== Rattus norvegicus Ppp1r37, Protein phosphatase 1 regulatory subunit 37 ==

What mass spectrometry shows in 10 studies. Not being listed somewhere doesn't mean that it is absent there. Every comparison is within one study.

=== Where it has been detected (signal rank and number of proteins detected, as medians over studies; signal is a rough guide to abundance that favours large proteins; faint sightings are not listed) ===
INS-1 832/13 cells  #2100 of 3200 (1 study)
cerebellum molecular layer  #3200 of 5100 (1 study)
left ventricle  #3500 of 5400 (1 study)
right ventricle  #3600 of 5300 (1 study)
left atrium  #3800 of 5600 (1 study)
INS-1E cells  #5700 of 10000 (1 study)
frontal cortex  #4600 of 6700 (1 study)
hippocampus  #5300 of 8500 (2 studies, 5100 to 5500)

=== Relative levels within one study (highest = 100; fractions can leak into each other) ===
fractions of INS-1E cells: cytoplasm 100, whole 34, nucleus 10, membranes 5

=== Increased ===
3 days of differentiation vs undifferentiated myoblasts, in membrane-enriched fraction of rat L6 myoblast cell line differentiated into myotubes: 1.4-fold (n=3)
7-day myotubes vs undifferentiated myoblasts, in membrane-enriched fraction of rat L6 myoblast cell line differentiated into myotubes: 1.4-fold (n=3)
ATG5 knockout vs wild type, in rat PC12 cells (total cell lysate): 1.6-fold (n=3)

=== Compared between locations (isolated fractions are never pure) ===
cytoplasm vs total lysate, in Rattus norvegicus INS-1E cells: 2.3-fold higher (n=3)
membrane fraction vs total lysate, in Rattus norvegicus INS-1E cells: 6.6-fold lower (n=3)

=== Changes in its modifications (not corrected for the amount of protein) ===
S581 phosphorylation (B2RYF1): cyclosporine A (3 days) vs saline vehicle, in kidney of Wistar rats: 1.5-fold higher (n=4)